# Bile acids in mouse ileum after cefoperazone versus vehicle

Mice were treated with the cephalosporin antibiotic cefoperazone or with vehicle. Bile acids in ileal samples were then quantified with a targeted triple-quadrupole LC-MS/MS panel. The ileum is where most conjugated bile acids are reabsorbed, and resident bacteria there and further down the gut deconjugate and chemically modify them.

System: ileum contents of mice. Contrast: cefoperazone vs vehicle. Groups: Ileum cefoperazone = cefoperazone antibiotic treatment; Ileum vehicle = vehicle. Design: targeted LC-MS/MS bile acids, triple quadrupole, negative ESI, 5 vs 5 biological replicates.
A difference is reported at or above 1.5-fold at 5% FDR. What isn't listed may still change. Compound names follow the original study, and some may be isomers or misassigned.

Of 17 compounds compared, 2 were higher and 13 lower in “Ileum cefoperazone” than in “Ileum vehicle”.

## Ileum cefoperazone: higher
- Glycohyodeoxycholic acid or Glycoursodeoxycholic acid  2.1×, 5/5 agree
- Taurochenodeoxycholic acid  1.5×, 5/5 agree

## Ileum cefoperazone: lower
- Hyocholic acid  330×, 5/5 agree
- beta-Muricholic acid  310×, 5/5 agree
- Taurodeoxycholic acid  110×, 5/5 agree
- alpha-Muricholic acid  110×, 5/5 agree
- Omega-muricholic acid  65×, 5/5 agree
- Hyodeoxycholic acid  34×, 5/5 agree
- Glycocholic acid  11×, 5/5 agree
- Chenodeoxycholic acid  9.4×, 5/5 agree
- Cholic acid  7.2×, 5/5 agree
- Glycodeoxycholic acid  6.5×, 5/5 agree
- Taurolithocholic acid  3.2×, 5/5 agree
- Lithocholic acid  2.3×, 5/5 agree

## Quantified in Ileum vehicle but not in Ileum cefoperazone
- Deoxycholic acid  5/5 replicates

Unconjugated muricholic acids, hyocholic acid and secondary bile acids such as hyodeoxycholic and taurodeoxycholic acid drop roughly 30- to over 300-fold. Deoxycholic acid was not detected with the antibiotic. A glycine-conjugated hyodeoxycholic or ursodeoxycholic acid, which the panel cannot tell apart, and taurochenodeoxycholic acid rise modestly.